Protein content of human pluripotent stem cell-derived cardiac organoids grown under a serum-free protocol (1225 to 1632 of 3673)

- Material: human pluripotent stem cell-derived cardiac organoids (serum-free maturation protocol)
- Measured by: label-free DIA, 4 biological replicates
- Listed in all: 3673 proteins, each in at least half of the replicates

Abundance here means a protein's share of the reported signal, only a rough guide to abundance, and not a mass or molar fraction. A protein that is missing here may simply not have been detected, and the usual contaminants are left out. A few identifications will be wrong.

1225. G3BP2 | 68 ppm
1226. SAFB2 | 67 ppm
1227. SF3B6 | 67 ppm
1228. CSRP1 | 67 ppm
1229. EIF5 | 67 ppm
1230. DNAJB6 | 67 ppm
1231. MACROD1 | 67 ppm
1232. MRPS24 | 67 ppm
1233. ACOX3 | 67 ppm
1234. PRSS23 | 67 ppm
1235. SKP1 | 67 ppm
1236. PTCD3 | 67 ppm
1237. CRABP1 | 67 ppm
1238. PTMS | 66 ppm
1239. DNAJC13 | 66 ppm
1240. PSMA2 | 66 ppm
1241. PSMA4 | 66 ppm
1242. SF3B2 | 66 ppm
1243. ACSF2 | 66 ppm
1244. SIRT3 | 65 ppm
1245. MMUT | 65 ppm
1246. XPO7 | 65 ppm
1247. KPNA1 | 65 ppm
1248. ARPC5L | 65 ppm
1249. SNX2 | 65 ppm
1250. AOX1 | 65 ppm
1251. PPIH | 65 ppm
1252. ERGIC1 | 65 ppm
1253. PSMA6 | 65 ppm
1254. COA6 | 65 ppm
1255. HUWE1 | 65 ppm
1256. POR | 65 ppm
1257. TBCA | 65 ppm
1258. HM13 | 65 ppm
1259. MAPRE1 | 65 ppm
1260. LRRC47 | 64 ppm
1261. RCN2 | 64 ppm
1262. MSH2 | 64 ppm
1263. DHX30 | 64 ppm
1264. GSTM2 | 64 ppm
1265. PDCD6IP | 64 ppm
1266. IPO7 | 64 ppm
1267. KPNA2 | 64 ppm
1268. LAMB2 | 64 ppm
1269. CNN3 | 64 ppm
1270. PCM1 | 64 ppm
1271. P4HA2 | 64 ppm
1272. TXN | 64 ppm
1273. DNAJC11 | 64 ppm
1274. RCN1 | 64 ppm
1275. BCAP31 | 64 ppm
1276. CHMP1A | 63 ppm
1277. PRMT5 | 63 ppm
1278. MAP2K4 | 63 ppm
1279. FERMT2 | 63 ppm
1280. RBM4 | 63 ppm
1281. PYROXD2 | 63 ppm
1282. CXADR | 63 ppm
1283. PSMA1 | 63 ppm
1284. BOP1 | 63 ppm
1285. ARL8B | 63 ppm
1286. CLGN | 63 ppm
1287. ABLIM1 | 63 ppm
1288. GOT1 | 63 ppm
1289. SERBP1 | 63 ppm
1290. ECE1 | 63 ppm
1291. TIMM10 | 63 ppm
1292. PNP | 63 ppm
1293. CARHSP1 | 63 ppm
1294. FKBP2 | 63 ppm
1295. TMED7 | 62 ppm
1296. ELOB | 62 ppm
1297. TECR | 62 ppm
1298. DPT | 62 ppm
1299. DKC1 | 62 ppm
1300. GLO1 | 62 ppm
1301. PELP1 | 62 ppm
1302. HMGCS2 | 62 ppm
1303. EIF4G2 | 62 ppm
1304. MRPL24 | 62 ppm
1305. COPG1 | 62 ppm
1306. TKT | 62 ppm
1307. MGST1 | 62 ppm
1308. ISOC2 | 62 ppm
1309. TXNDC5 | 61 ppm
1310. CCDC6 | 61 ppm
1311. AP3B1 | 61 ppm
1312. STX12 | 61 ppm
1313. GARS1 | 61 ppm
1314. MRPL49 | 61 ppm
1315. AP2A1 | 61 ppm
1316. LTA4H | 61 ppm
1317. SURF4 | 61 ppm
1318. GLG1 | 61 ppm
1319. RDH14 | 61 ppm
1320. CBX1 | 61 ppm
1321. UQCC2 | 61 ppm
1322. MMP15 | 61 ppm
1323. SMARCB1 | 61 ppm
1324. QDPR | 61 ppm
1325. LASP1 | 61 ppm
1326. SRRT | 60 ppm
1327. LANCL1 | 60 ppm
1328. GCN1 | 60 ppm
1329. MOB4 | 60 ppm
1330. IRF2BPL | 60 ppm
1331. MACF1 | 60 ppm
1332. MAP4 | 59 ppm
1333. PSMB6 | 59 ppm
1334. PSMB2 | 59 ppm
1335. SRRM1 | 59 ppm
1336. DMD | 59 ppm
1337. GMPS | 59 ppm
1338. MRPL43 | 59 ppm
1339. DBT | 59 ppm
1340. EIF3C | 59 ppm
1341. MRPS5 | 59 ppm
1342. GRWD1 | 59 ppm
1343. MDK | 59 ppm
1344. CAD | 59 ppm
1345. MARCKSL1 | 59 ppm
1346. PCYT1A | 59 ppm
1347. TP53BP1 | 58 ppm
1348. EFTUD2 | 58 ppm
1349. ACAD8 | 58 ppm
1350. UBE2I | 58 ppm
1351. GART | 58 ppm
1352. GAA | 58 ppm
1353. PFDN2 | 58 ppm
1354. PUF60 | 58 ppm
1355. KPNA3 | 58 ppm
1356. TOMM5 | 58 ppm
1357. CHP1 | 58 ppm
1358. PPP5C | 58 ppm
1359. MYEF2 | 58 ppm
1360. TMEM33 | 58 ppm
1361. SH3BGRL3 | 58 ppm
1362. ATP2B1 | 58 ppm
1363. CAPNS1 | 57 ppm
1364. GADD45GIP1 | 57 ppm
1365. FILIP1 | 57 ppm
1366. LYPLAL1 | 57 ppm
1367. COPS4 | 57 ppm
1368. NPNT | 57 ppm
1369. COL6A2 | 57 ppm
1370. COPS6 | 57 ppm
1371. PPIL3 | 57 ppm
1372. TMX3 | 57 ppm
1373. NUP93 | 57 ppm
1374. SCO1 | 57 ppm
1375. ETHE1 | 57 ppm
1376. LSM3 | 57 ppm
1377. TIMP3 | 57 ppm
1378. TIAL1 | 57 ppm
1379. MRPL15 | 57 ppm
1380. FLT1 | 57 ppm
1381. PRKAR2B | 57 ppm
1382. XPNPEP3 | 57 ppm
1383. CSTF2 | 56 ppm
1384. GFPT1 | 56 ppm
1385. DNAJC3 | 56 ppm
1386. CORO6 | 56 ppm
1387. BMP1 | 56 ppm
1388. SRPRB | 56 ppm
1389. GSR | 56 ppm
1390. MCM7 | 56 ppm
1391. PLGRKT | 56 ppm
1392. SEC62 | 56 ppm
1393. RAB5B | 56 ppm
1394. PGM5 | 56 ppm
1395. MTHFD1L | 56 ppm
1396. PSIP1 | 56 ppm
1397. TM9SF4 | 56 ppm
1398. MRPL9 | 56 ppm
1399. TMT1A | 56 ppm
1400. ERO1A | 56 ppm
1401. PDCD6 | 56 ppm
1402. GCDH | 56 ppm
1403. EIF4A2 | 55 ppm
1404. SEC24C | 55 ppm
1405. MPDU1 | 55 ppm
1406. RDX | 55 ppm
1407. MRPL44 | 55 ppm
1408. SMARCA4 | 55 ppm
1409. HSPA2 | 55 ppm
1410. FKBP1A | 55 ppm
1411. TIMM50 | 55 ppm
1412. GRPEL1 | 55 ppm
1413. COQ9 | 55 ppm
1414. RBFOX2 | 55 ppm
1415. NUCB1 | 55 ppm
1416. OGT | 55 ppm
1417. CACYBP | 55 ppm
1418. CLPTM1 | 55 ppm
1419. PTTG1IP | 55 ppm
1420. ARPC5 | 55 ppm
1421. DCTN4 | 55 ppm
1422. GBA3 | 55 ppm
1423. ITSN1 | 54 ppm
1424. SGTA | 54 ppm
1425. PPIC | 54 ppm
1426. PRPF4 | 54 ppm
1427. SYNM | 54 ppm
1428. SEPTIN10 | 54 ppm
1429. CNBP | 54 ppm
1430. PLIN3 | 54 ppm
1431. MRPL45 | 54 ppm
1432. MRPL38 | 54 ppm
1433. DGLUCY | 54 ppm
1434. EIF1B/EIF1 | 54 ppm
1435. CYP51A1 | 54 ppm
1436. ACLY | 54 ppm
1437. ABCF1 | 54 ppm
1438. DNAJB4 | 54 ppm
1439. DPP7 | 54 ppm
1440. MKKS | 54 ppm
1441. CHMP4B | 54 ppm
1442. MAGOH/MAGOHB | 53 ppm
1443. PSMB3 | 53 ppm
1444. SCAF8 | 53 ppm
1445. EIF3I | 53 ppm
1446. SORD | 53 ppm
1447. GATM | 53 ppm
1448. SACM1L | 53 ppm
1449. PALM2AKAP2 | 53 ppm
1450. TOMM20 | 53 ppm
1451. CRAT | 53 ppm
1452. MBOAT7 | 53 ppm
1453. NDUFAF4 | 53 ppm
1454. MRPS6 | 53 ppm
1455. SMC3 | 53 ppm
1456. GALK1 | 53 ppm
1457. TRMT112 | 53 ppm
1458. RTN3 | 53 ppm
1459. DDAH1 | 53 ppm
1460. AGPS | 53 ppm
1461. PSMD8 | 53 ppm
1462. TIMM8A | 53 ppm
1463. HDLBP | 53 ppm
1464. BLVRA | 53 ppm
1465. CD151 | 53 ppm
1466. EDIL3 | 53 ppm
1467. DPM1 | 53 ppm
1468. PCNA | 52 ppm
1469. PFKL | 52 ppm
1470. FKBP9 | 52 ppm
1471. PLOD2 | 52 ppm
1472. EIF2S2 | 52 ppm
1473. CCAR1 | 52 ppm
1474. XPO1 | 52 ppm
1475. ESYT2 | 52 ppm
1476. RBPMS2 | 52 ppm
1477. LNPK | 52 ppm
1478. TLN2 | 52 ppm
1479. CPNE5 | 52 ppm
1480. ATAD3B | 52 ppm
1481. PGAM2 | 51 ppm
1482. GGH | 51 ppm
1483. ITGA1 | 51 ppm
1484. PNPT1 | 51 ppm
1485. ECPAS | 51 ppm
1486. RSL1D1 | 51 ppm
1487. SYNJ2BP | 51 ppm
1488. MRPL13 | 51 ppm
1489. MAP2K2 | 51 ppm
1490. RDH13 | 51 ppm
1491. EMC1 | 51 ppm
1492. LGALS3BP | 51 ppm
1493. CSNK2A1 | 51 ppm
1494. VPS4B | 51 ppm
1495. CHD4 | 50 ppm
1496. SPCS2 | 50 ppm
1497. GHITM | 50 ppm
1498. PSMB4 | 50 ppm
1499. UBA6 | 50 ppm
1500. CLEC3B | 50 ppm
1501. G6PD | 50 ppm
1502. MRPS28 | 50 ppm
1503. LIPG | 50 ppm
1504. ACOX1 | 50 ppm
1505. PNKP | 50 ppm
1506. MRPS2 | 50 ppm
1507. ANK2 | 50 ppm
1508. EIF3E | 50 ppm
1509. NRDC | 50 ppm
1510. ESYT1 | 50 ppm
1511. DDX46 | 50 ppm
1512. BDH1 | 49 ppm
1513. CORO1B | 49 ppm
1514. BLMH | 49 ppm
1515. MRPL17 | 49 ppm
1516. UBTF | 49 ppm
1517. HSPA13 | 49 ppm
1518. C8orf82 | 49 ppm
1519. SMC1A | 49 ppm
1520. TM9SF2 | 49 ppm
1521. XRN2 | 49 ppm
1522. CADM1 | 49 ppm
1523. CSNK1A1 | 49 ppm
1524. PGLS | 48 ppm
1525. GRB2 | 48 ppm
1526. FARP1 | 48 ppm
1527. HIBCH | 48 ppm
1528. SLC1A4 | 48 ppm
1529. LAMA4 | 48 ppm
1530. BLVRB | 48 ppm
1531. NOMO3/NOMO1/NOMO2 | 48 ppm
1532. COPZ1 | 48 ppm
1533. PTGR3 | 48 ppm
1534. NDUFAB1 | 48 ppm
1535. GNA11 | 48 ppm
1536. RSU1 | 48 ppm
1537. ACTL6A | 48 ppm
1538. PRKAG2 | 48 ppm
1539. ALYREF | 48 ppm
1540. EIF5B | 48 ppm
1541. DCXR | 48 ppm
1542. RRAS | 48 ppm
1543. ZNF326 | 47 ppm
1544. RMDN1 | 47 ppm
1545. NUP155 | 47 ppm
1546. TOM1 | 47 ppm
1547. BCL2L13 | 47 ppm
1548. COL8A1 | 47 ppm
1549. MCM4 | 47 ppm
1550. RHOT1 | 47 ppm
1551. EEA1 | 47 ppm
1552. MYH11 | 47 ppm
1553. UBAP2L | 47 ppm
1554. MRM3 | 47 ppm
1555. PRPF38A | 47 ppm
1556. NUP214 | 47 ppm
1557. PSMD4 | 46 ppm
1558. CAPN1 | 46 ppm
1559. TMX1 | 46 ppm
1560. EXOG | 46 ppm
1561. RAB1B | 46 ppm
1562. ABHD12 | 46 ppm
1563. U2SURP | 46 ppm
1564. MCM2 | 46 ppm
1565. NMNAT1 | 46 ppm
1566. SF3A2 | 46 ppm
1567. NIT1 | 46 ppm
1568. MRPL1 | 46 ppm
1569. EIF2S3 | 46 ppm
1570. CNP | 46 ppm
1571. DNAJC10 | 46 ppm
1572. UBE3A | 46 ppm
1573. SFRP1 | 46 ppm
1574. SGPL1 | 46 ppm
1575. LEMD2 | 46 ppm
1576. RFTN1 | 46 ppm
1577. FLII | 46 ppm
1578. FARSA | 46 ppm
1579. MPST | 46 ppm
1580. DPYS | 45 ppm
1581. EIF3L | 45 ppm
1582. ACYP2 | 45 ppm
1583. RALB | 45 ppm
1584. RBM12 | 45 ppm
1585. AASDHPPT | 45 ppm
1586. CNDP2 | 45 ppm
1587. TNS1 | 45 ppm
1588. MRPS18B | 45 ppm
1589. PPP2R2A | 45 ppm
1590. AP2S1 | 45 ppm
1591. SCUBE3 | 45 ppm
1592. ATP6V1A | 45 ppm
1593. MRPL53 | 45 ppm
1594. SNX18 | 45 ppm
1595. PARVA | 45 ppm
1596. MAIP1 | 45 ppm
1597. MTAP | 45 ppm
1598. CUL5 | 45 ppm
1599. SRP68 | 45 ppm
1600. PPIG | 45 ppm
1601. EIF4G1 | 45 ppm
1602. CLPX | 45 ppm
1603. ECHDC3 | 45 ppm
1604. CCDC88A | 45 ppm
1605. UPF1 | 45 ppm
1606. RBM38/RBM24 | 45 ppm
1607. MRPS31 | 45 ppm
1608. MCAM | 45 ppm
1609. RPA2 | 44 ppm
1610. BAX | 44 ppm
1611. NHP2 | 44 ppm
1612. BNIP1 | 44 ppm
1613. PDPR | 44 ppm
1614. APP | 44 ppm
1615. CAVIN3 | 44 ppm
1616. DNM3 | 44 ppm
1617. PDK3 | 44 ppm
1618. COX20 | 44 ppm
1619. DDX18 | 44 ppm
1620. TFRC | 44 ppm
1621. EXD2 | 44 ppm
1622. OPLAH | 44 ppm
1623. RCOR1 | 44 ppm
1624. TGFB1I1 | 44 ppm
1625. MAP1B | 44 ppm
1626. RAB12 | 44 ppm
1627. GLRX3 | 44 ppm
1628. ALDOC | 44 ppm
1629. CD276 | 43 ppm
1630. GDI1 | 43 ppm
1631. LMAN2L | 43 ppm
1632. SBDS | 43 ppm